# GLYMA_12G078100 RuBisCO large subunit-binding protein subunit alpha, chloroplastic in Glycine max

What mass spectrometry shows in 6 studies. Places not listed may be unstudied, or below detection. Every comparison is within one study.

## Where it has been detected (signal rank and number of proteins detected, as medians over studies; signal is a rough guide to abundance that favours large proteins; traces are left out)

* leaf (Glycine max with Tetranychus urticae); no. 100 of 840 (1 study)
* leaf; no. 150 of 1800 (3 studies, 64 to 830)
* tempeh (microbial community with Glycine max); no. 220 of 1100 (1 study)
* miso (microbial community with Glycine max); no. 290 of 1200 (1 study)
* root; no. 2100 of 5500 (1 study)
* radicle; no. 2000 of 3100 (1 study)